**Proteins co-purifying with GFP-tagged MEG-1 from Caenorhabditis elegans embryos**

Endogenously GFP-tagged MEG-1 was immunoprecipitated from early C. elegans embryo lysates with anti-GFP nanobody beads. Wild-type N2 embryos, whose MEG-1 carries no tag, were processed the same way as a control for proteins that bind the beads nonspecifically. MEG-1 is an intrinsically disordered protein of the germ plasm. Together with MEG-2 and the TIS11-family RNA-binding protein POS-1, it marks germline P-bodies, condensates that contain mRNA decapping and deadenylation regulators and help specify the germline founder cell.

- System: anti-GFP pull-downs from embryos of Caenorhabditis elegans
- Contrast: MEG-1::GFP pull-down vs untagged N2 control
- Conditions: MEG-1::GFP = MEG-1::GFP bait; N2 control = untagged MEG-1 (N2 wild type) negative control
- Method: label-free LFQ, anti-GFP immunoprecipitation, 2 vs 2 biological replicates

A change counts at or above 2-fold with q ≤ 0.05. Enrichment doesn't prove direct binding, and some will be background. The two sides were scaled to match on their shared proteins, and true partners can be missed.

Of 458 proteins compared, 24 were enriched.

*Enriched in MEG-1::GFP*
- Protein meg-1 (meg-1): 88×, 2/2 agree
- Protein meg-2 (meg-2): 68×, 2/2 agree
- FHA domain-containing protein (edc-4): 34×, 2/2 agree
- RNA-binding protein pos-1 (pos-1): 12×, 2/2 agree
- J domain-containing protein (meg-4): 10×, 2/2 agree
- Muscle EXcess (mex-3): 6.7×, 2/2 agree
- NHL (Ring finger b-box coiled coil) domain containing (nhl-2): 5.5×, 2/2 agree
- Methionine--tRNA ligase, cytoplasmic (mars-1): 4.6×, 2/2 agree
- Translational repressor ifet-1 (ifet-1): 4.6×, 2/2 agree
- Defective in germ line development protein 3 (gld-3): 4.3×, 2/2 agree
- C3H1-type domain-containing protein (mex-1): 4.3×, 2/2 agree
- Poly(A) RNA polymerase gld-2 (gld-2): 4.2×, 2/2 agree
- CCR4-NOT transcription complex subunit let-711 (let-711): 3.8×, 2/2 agree
- PIP-1 (spn-4): 3.8×, 2/2 agree
- Lotus (LOTUS) and TudoR domain containing (lotr-1): 3.6×, 2/2 agree
- Eukaryotic translation initiation factor 5A-1 (iff-1): 3.4×, 2/2 agree
- B-box type zinc finger protein ncl-1 (ncl-1): 3.2×, 2/2 agree
- IMP Homolog (zbp-1): 3×, 2/2 agree
- NOT2_3_5 domain-containing protein (tag-153): 2.9×, 2/2 agree
- Prion-like (glutamine/asparagine-rich) domain bearing protein pqn-59 (pqn-59): 2.4×, 2/2 agree
- Stress-induced protein 1 (sip-1): 2.1×, 2/2 agree

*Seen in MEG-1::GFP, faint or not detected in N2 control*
- CCCH-type zinc finger protein oma-1 (oma-1): 2/2 replicates
- HTH OST-type domain-containing protein (C38D4.4): 2/2 replicates
- Serine/threonine-protein phosphatase 2A regulatory subunit pptr-1 (pptr-1): 2/2 replicates

MEG-2 is among the most enriched partners, and so are the P granule protein MEG-4 and the P-body component EDC-4; the P-body component IFET-1 is also enriched. The CCR4-NOT deadenylase scaffold LET-711 (CNOT1) and the NOT2/3/5-domain subunit TAG-153 are also enriched, as are several maternal RNA regulators: POS-1, MEX-3, MEX-1, SPN-4, OMA-1 and the GLD-2/GLD-3 poly(A) polymerase pair. Because this is an affinity purification from whole lysate, some partners may co-purify indirectly through shared RNA or condensates rather than by direct binding.